Title: rangap1b, Ran GTPase-activating protein 1, Danio rerio [A9JTA8]

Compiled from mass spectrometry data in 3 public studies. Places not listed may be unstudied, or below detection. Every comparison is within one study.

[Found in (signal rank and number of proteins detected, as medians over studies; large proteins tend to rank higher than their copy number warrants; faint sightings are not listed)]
  larval trunk — rank 58 of 5700 (1 study)
  PAC2 cells — rank 1200 of 6400 (1 study)
  embryo — rank 1300 of 3800 (1 study)

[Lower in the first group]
  day 14 (stationary phase) vs day 8 (exponential phase) — zebrafish PAC2 embryonic cell line cultured cells — 1.7-fold (n=4)
  day 28 (late stationary phase) vs day 4 (early exponential phase) — zebrafish PAC2 embryonic cell line cultured cells — 2.5-fold (n=3)
  day 18 (early stationary phase) vs day 7 (mid-exponential phase) — zebrafish PAC2 embryonic cell line cultured cells — 2.2-fold (n=3)